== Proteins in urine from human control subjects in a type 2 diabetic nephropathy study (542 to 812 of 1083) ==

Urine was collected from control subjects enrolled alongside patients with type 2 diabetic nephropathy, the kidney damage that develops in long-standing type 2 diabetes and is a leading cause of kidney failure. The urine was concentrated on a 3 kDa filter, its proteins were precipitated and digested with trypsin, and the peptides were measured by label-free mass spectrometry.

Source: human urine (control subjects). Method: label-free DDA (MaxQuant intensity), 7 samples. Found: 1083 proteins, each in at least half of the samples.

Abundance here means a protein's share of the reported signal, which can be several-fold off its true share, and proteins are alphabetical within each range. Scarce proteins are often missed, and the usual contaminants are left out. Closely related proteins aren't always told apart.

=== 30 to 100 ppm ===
Adhesion G protein-coupled receptor L1 (ADGRL1); BH3-interacting domain death agonist (BID); Complement C5 (C5); Cell adhesion molecule 3 (CADM3); Calreticulin (CALR); CD177 antigen (CD177); CD63 antigen (CD63); Cadherin-5 (CDH5); Cell adhesion molecule CEACAM5 (CEACAM5); Cholesteryl ester transfer protein (CETP); Carboxypeptidase B2 (CPB2); Neutrophil defensin 3 (DEFA3/DEFA1); Protein delta homolog 2 (DLK2); Dermokine (DMKN); EGF-containing fibulin-like extracellular matrix protein 2 (EFEMP2); Ephrin type-B receptor 3 (EPHB3); Ephrin type-B receptor 6 (EPHB6); Protein FAM3C (FAM3C); Secreted frizzled-related protein 3 (FRZB); Frizzled-2 (FZD2/FZD7); Guanine nucleotide-binding protein subunit alpha-13 (GNA13); Glutathione S-transferase P (GSTP1); IGHV3-49; IGKC; Immunoglobulin kappa variable 2-30 (IGKV2-30); Immunoglobulin lambda-like polypeptide 1 (IGLL1).
Immunoglobulin lambda variable 2-11 (IGLV2-11); Immunoglobulin lambda variable 3-25 (IGLV3-25); Interleukin-2 receptor subunit alpha (IL2RA); Integrin beta-4 (ITGB4); Multiple epidermal growth factor-like domains protein 9 (MEGF9); Transport and Golgi organization protein 1 homolog (MIA3); Neural cell adhesion molecule 2 (NCAM2); Programmed cell death 6-interacting protein (PDCD6IP); Serum paraoxonase/arylesterase 1 (PON1); Bone marrow proteoglycan (PRG2); Inactive tyrosine-protein kinase 7 (PTK7); Lithostathine-1-beta (REG1B); Ribonuclease T2 (RNASET2); Secretogranin-2 (SCG2); Sodium channel regulatory subunit beta-3 (SCN3B); Sortilin-related receptor (SORL1); Serine protease inhibitor Kazal-type 5 (SPINK5); Tubulointerstitial nephritis antigen-like (TINAGL1); Transmembrane emp24 domain-containing protein 1 (TMED1); Tripeptidyl-peptidase 1 (TPP1); Thioredoxin domain-containing protein 5 (TXNDC5).

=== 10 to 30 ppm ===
Alpha-2-macroglobulin-like protein 1 (A2ML1); Putative protein-lysine deacylase ABHD14B (ABHD14B); Aminoacylase-1 (ACY1); Disintegrin and metalloproteinase domain-containing protein 9 (ADAM9); Adhesion G-protein coupled receptor G2 (ADGRG2); Adhesion G-protein coupled receptor G6 (ADGRG6); Neuroblast differentiation-associated protein AHNAK (AHNAK); CD166 antigen (ALCAM); Fructose-bisphosphate aldolase A (ALDOA); Annexin A10 (ANXA10); Annexin A2 (ANXA2/ANXA2P2); Diamine oxidase [copper-containing] (AOC1); Serum amyloid P-component (APCS); Apolipoprotein C-II (APOC2); Armadillo-like helical domain-containing protein 4 (ARMH4); Arylsulfatase B (ARSB); Ecto-ADP-ribosyltransferase 3 (ART3); Asialoglycoprotein receptor 1 (ASGR1); Argininosuccinate synthase (ASS1); Betaine--homocysteine S-methyltransferase 1 (BHMT); Myc box-dependent-interacting protein 1 (BIN1); Dual E2 ubiquitin-conjugating enzyme/E3 ubiquitin-protein ligase BIRC6 (BIRC6); ADP-ribosyl cyclase/cyclic ADP-ribose hydrolase 2 (BST1); B- and T-lymphocyte attenuator (BTLA); Complement C1r subcomponent (C1R); C3a anaphylatoxin chemotactic receptor (C3AR1); C4b-binding protein beta chain (C4BPB); UPF0669 protein C6orf120 (C6orf120); Complement component C8 gamma chain (C8G); Complement component C9 (C9).
Carbonic anhydrase 1 (CA1); Calumenin (CALU); Calpastatin (CAST); CCN family member 4 (CCN4); CD160 antigen (CD160); CMRF35-like molecule 1 (CD300LF); Tumor necrosis factor receptor superfamily member 5 (CD40); Complement component C1q receptor (CD93); CD99 antigen-like protein 2 (CD99L2); Cadherin-15 (CDH15); Cadherin-16 (CDH16); Cadherin-20 (CDH20); Cadherin-3 (CDH3); Centromere-associated protein E (CENPE); Complement factor D (CFD); Chromodomain-helicase-DNA-binding protein 9 (CHD9); Charged multivesicular body protein 2a (CHMP2A); Collagen alpha-2(I) chain (COL1A2); Collagen alpha-2(IV) chain (COL4A2); Coactosin-like protein (COTL1); Probable serine carboxypeptidase CPVL (CPVL); Cysteine-rich secretory protein 3 (CRISP3); Cystatin-SA (CST2); Cathepsin S (CTSS); Coxsackievirus and adenovirus receptor (CXADR); Cysteine-rich and transmembrane domain-containing protein 1 (CYSTM1); Decorin (DCN); Putative hydrolase DDAH2 (DDAH2); Epithelial discoidin domain-containing receptor 1 (DDR1); Discoidin domain-containing receptor 2 (DDR2).
Deoxyribonuclease-2-alpha (DNASE2); Dipeptidase 1 (DPEP1); Protein ELFN1 (ELFN1); EMILIN-1 (EMILIN1); Alpha-enolase (ENO1); Ezrin (EZR); Coagulation factor XII (F12); Fatty acid-binding protein 5 (FABP5); Protein FAM3B (FAM3B); Protocadherin Fat 4 (FAT4); High affinity immunoglobulin alpha and immunoglobulin mu Fc receptor (FCAMR); Low affinity immunoglobulin epsilon Fc receptor (FCER2); Low affinity immunoglobulin gamma Fc region receptor II-a (FCGR2A); Frizzled-4 (FZD4); Growth arrest-specific protein 6 (GAS6); Golgi-associated kinase 1B (GASK1B); GDNF family receptor alpha-1 (GFRA1); Glutathione hydrolase 5 proenzyme (GGT5); Protein GOLM2 (GOLM2); Glypican-1 (GPC1); Glypican-3 (GPC3); Glucose-6-phosphate isomerase (GPI); Transmembrane glycoprotein NMB (GPNMB); Retinoic acid-induced protein 3 (GPRC5A); Glutathione S-transferase omega-1 (GSTO1); Histone H4 (H4C1); Heat shock 70 kDa protein 6 (HSPA6/HSPA7); Heat shock protein beta-1 (HSPB1); Isocitrate dehydrogenase [NADP] cytoplasmic (IDH1); Iduronate 2-sulfatase (IDS).
Interferon alpha/beta receptor 2 (IFNAR2); Immunoglobulin heavy constant gamma 1 (IGHG1); Immunoglobulin heavy variable 1-2 (IGHV1-2); Immunoglobulin heavy variable 3-23 (IGHV3-23); Immunoglobulin heavy variable 3/OR16-12 (non-functional) (IGHV3OR16-12); Probable non-functional immunoglobulin kappa variable 2D-24 (IGKV2D-24); Immunoglobulin kappa variable 2D-28 (IGKV2D-28); IgLON family member 5 (IGLON5); Immunoglobulin lambda variable 2-18 (IGLV2-18); Immunoglobulin lambda variable 3-10 (IGLV3-10); Immunoglobulin lambda variable 3-9 (IGLV3-9); Immunoglobulin lambda variable 6-57 (IGLV6-57); Interleukin-13 receptor subunit alpha-1 (IL13RA1); Interleukin-1 receptor type 2 (IL1R2); Interleukin-1 receptor accessory protein (IL1RAP); Interleukin-2 receptor subunit beta (IL2RB); Junctional sarcoplasmic reticulum protein 1 (JSRP1); Mast/stem cell growth factor receptor Kit (KIT); Plasma kallikrein (KLKB1); Neural cell adhesion molecule L1 (L1CAM); Laminin subunit alpha-5 (LAMA5); Laminin subunit beta-2 (LAMB2); Lysosome-associated membrane glycoprotein 3 (LAMP3); LIM and SH3 domain protein 1 (LASP1); Galectin-9 (LGALS9); Legumain (LGMN); Leukocyte immunoglobulin-like receptor subfamily B member 4 (LILRB4); Protein-lysine 6-oxidase (LOX); Low-density lipoprotein receptor-related protein 3 (LRP3); Leucine-rich repeat-containing protein 19 (LRRC19).
Leucine-rich repeat-containing protein 25 (LRRC25); Myelin-associated glycoprotein (MAG); Mannosyl-oligosaccharide 1,2-alpha-mannosidase IA (MAN1A1); Beta-mannosidase (MANBA); Methionine adenosyltransferase 2 subunit beta (MAT2B); Matrix extracellular phosphoglycoprotein (MEPE); Melanoma inhibitory activity protein 2 (MIA2); Myelin protein zero-like protein 1 (MPZL1); C-type mannose receptor 2 (MRC2); Hepatocyte growth factor-like protein (MST1); Myeloid-derived growth factor (MYDGF); Alpha-N-acetylgalactosaminidase (NAGA); Napsin-A (NAPSA); Sialidase-1 (NEU1); Na(+)/H(+) exchange regulatory cofactor NHE-RF1 (NHERF1); Nidogen-2 (NID2); Neuroplastin (NPTN); NSFL1 cofactor p47 (NSFL1C); Olfactomedin-4 (OLFM4); Oxidized low-density lipoprotein receptor 1 (OLR1); Protein disulfide-isomerase (P4HB); Parkinson disease protein 7 (PARK7); Protocadherin-12 (PCDH12); Protocadherin-9 (PCDH9); Profilin-1 (PFN1); Phosphoglycerate kinase 1 (PGK1); N-acetylmuramoyl-L-alanine amidase (PGLYRP2); Elafin (PI3); Polycystin-1 (PKD1); Urokinase plasminogen activator surface receptor (PLAUR).
Phospholipid scramblase 1 (PLSCR1); Plexin-D1 (PLXND1); Podocalyxin-like protein 2 (PODXL2); Peptidyl-prolyl cis-trans isomerase A (PPIA); Peptidyl-prolyl cis-trans isomerase B (PPIB); Proline-rich acidic protein 1 (PRAP1); Peroxiredoxin-1 (PRDX1); Proteoglycan 4 (PRG4); Glucosidase 2 subunit beta (PRKCSH); Prominin-1 (PROM1); Prominin-2 (PROM2); Proline-rich transmembrane protein 3 (PRRT3); Receptor-type tyrosine-protein phosphatase delta (PTPRD); Receptor-type tyrosine-protein phosphatase F (PTPRF); Parvalbumin alpha (PVALB); Ras-related C3 botulinum toxin substrate 1 (RAC1/RAC3); Ribonuclease 4 (RNASE4); RING finger protein 150 (RNF150); Tyrosine-protein kinase transmembrane receptor ROR2 (ROR2); Reticulon-4 receptor-like 2 (RTN4RL2); Protein S100-P (S100P); Retinoid-inducible serine carboxypeptidase (SCPEP1); Signal peptide, CUB and EGF-like domain-containing protein 1 (SCUBE1); Syndecan-2 (SDC2); Protein sidekick-1 (SDK1); Selenoprotein P (SELENOP); Serpin B6 (SERPINB6); Pigment epithelium-derived factor (SERPINF1); Seizure 6-like protein 2 (SEZ6L2); 14-3-3 protein sigma (SFN).
Adapter SH3BGRL (SH3BGRL); Protein shisa-6 (SHISA6); Protein shisa-7 (SHISA7); Solute carrier family 38 member 10 (SLC38A10); Metal cation symporter ZIP14 (SLC39A14); Testican-1 (SPOCK1); Signal peptide peptidase-like 2A (SPPL2A); Sarcalumenin (SRL); Type 2 lactosamine alpha-2,3-sialyltransferase (ST3GAL6); Beta-galactoside alpha-2,6-sialyltransferase 2 (ST6GAL2); Stabilin-1 (STAB1); Tumor-associated calcium signal transducer 2 (TACSTD2); Trefoil factor 1 (TFF1); Tissue factor pathway inhibitor (TFPI); TIR domain-containing adapter molecule 2 (TICAM2/TMED7); Transmembrane protease serine 2 (TMPRSS2); Tumor necrosis factor receptor superfamily member 1A (TNFRSF1A); Tenascin-R (TNR); Triosephosphate isomerase (TPI1); Netrin receptor UNC5C (UNC5C); Neurosecretory protein VGF (VGF); V-set and transmembrane domain-containing protein 1 (VSTM1); V-set and transmembrane domain-containing protein 2A (VSTM2A); V-set domain-containing T-cell activation inhibitor 1 (VTCN1); Serine/threonine-protein kinase WNK1 (WNK1); 14-3-3 protein epsilon (YWHAE).

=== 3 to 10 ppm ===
Adherens junction-associated protein 1 (AJAP1); Annexin A11 (ANXA11); Copper transport protein ATOX1 (ATOX1); Charged multivesicular body protein 1b (CHMP1B); Protein crumbs homolog 2 (CRB2); Putative elongation factor 1-alpha-like 3 (EEF1A1P5/EEF1A1/EEF1A2); Alpha-endosulfine (ENSA); Ephrin type-A receptor 2 (EPHA2); HEPACAM family member 2 (HEPACAM2); Myeloperoxidase (MPO); NPC1-like intracellular cholesterol transporter 1 (NPC1L1); Prion-like protein doppel (PRND); Protein S100-A12 (S100A12); Signaling lymphocytic activation molecule (SLAMF1); Soluble scavenger receptor cysteine-rich domain-containing protein SSC5D (SSC5D); Metalloproteinase inhibitor 1 (TIMP1); Tropomyosin alpha-3 chain (TPM3); 14-3-3 protein beta/alpha (YWHAB).